**Saccharomyces cerevisiae DYS1 Deoxyhypusine synthase [P38791]**

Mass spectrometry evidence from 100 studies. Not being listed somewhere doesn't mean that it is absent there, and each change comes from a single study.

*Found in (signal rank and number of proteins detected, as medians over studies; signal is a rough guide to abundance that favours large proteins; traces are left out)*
• cultured cells	#410 of 2800 (92 studies, middle half 300 to 600)
• colonies	#580 of 2500 (1 study)
• meiotic cells	#800 of 2600 (1 study)

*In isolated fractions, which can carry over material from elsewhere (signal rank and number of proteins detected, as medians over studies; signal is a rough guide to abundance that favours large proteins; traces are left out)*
• cultured cells, soluble fraction	#270 of 2200 (4 studies, 130 to 320)
• cultured cells, cytosol	#340 of 2600 (1 study)
• cultured cells, pellet fraction (high molecular weight complexes)	#220 of 830 (1 study)
• cultured cells, insoluble fraction	#720 of 2800 (1 study)

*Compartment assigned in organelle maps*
• cytosol	yeast cells

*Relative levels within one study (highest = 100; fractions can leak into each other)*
• fractions of cultured cells: whole 100, crude membranes 13, carbonate-washed membranes 9, ER membranes, Rtn1 immunoisolation 5
• fractions of cultured cells: 100 kDa filter retentate 100, 50 kDa filter retentate 49, 30 kDa filter retentate 13
• fractions of cultured cells: cytosol 100, 3,000 g pellet 23, 1,000 g pellet 21, 6,000 g pellet 19, down to 78,000 g pellet 5

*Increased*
• 12 °C vs 30 °C, in Saccharomyces cerevisiae bioethanol strain Ethanol Red grown in anaerobic glucose-limited chemostats: 3.4× (n=3)
• Hsf1 depletion with Msn2/Msn4 deletion vs wild type, at 37 °C for 60 min, in Saccharomyces cerevisiae cells: 1.8× (n=3)
• desiccated and rehydrated soluble fraction vs total lysate, in clarified lysate of Saccharomyces cerevisiae BY4742 cells from log-phase culture: 1.9× (n=3)

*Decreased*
• tunicamycin (4 h) vs untreated, in wild-type Saccharomyces cerevisiae cells grown in SCD medium: 1.6× (n=4)
• 37 °C for 60 min vs 25 °C, wild type, in Saccharomyces cerevisiae cells: 1.8× (n=3)
• 0.45 mM H2O2 (15 min) vs untreated, monosome fraction, in sucrose gradient fractions of formaldehyde-crosslinked cytoplasmic extracts from Saccharomyces cerevisiae BY4741 cells: 2.5× (n=4)
• 10 mM 3-AT (15 min) vs untreated, monosome fraction, in sucrose gradient fractions of formaldehyde-crosslinked cytoplasmic extracts from Saccharomyces cerevisiae BY4741 cells: 3.1× (n=4)
• ethanol vs glucose as carbon source, wild type, in Saccharomyces cerevisiae cells: 1.9× (n=4)
• oleate vs glucose as carbon source, in whole cells of Saccharomyces cerevisiae strain BY4741: 1.6× (n=4)

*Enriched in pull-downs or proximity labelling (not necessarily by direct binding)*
• eGFP-Atg8 pull-down (wild-type Ede1) vs untagged control, in anti-GFP pull-downs from rapamycin-treated Saccharomyces cerevisiae cells: quantified only in Atg8 with Ede1 (n=4)
• eGFP-Atg8 pull-down (Ede1 AIM mutant) vs untagged control, in anti-GFP pull-downs from rapamycin-treated Saccharomyces cerevisiae cells: quantified only in Atg8 with Ede1 AIM mutant (n=4)

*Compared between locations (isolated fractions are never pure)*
• Elo3-isolated ER membranes vs whole cell lysate, in Saccharomyces cerevisiae cells expressing Elo3 bait grown in SCD complete medium: 22× lower (n=3)
• Rtn1-isolated ER membranes vs whole cell lysate, in Saccharomyces cerevisiae cells expressing Rtn1 bait grown in SCD complete medium: 12× lower (n=3)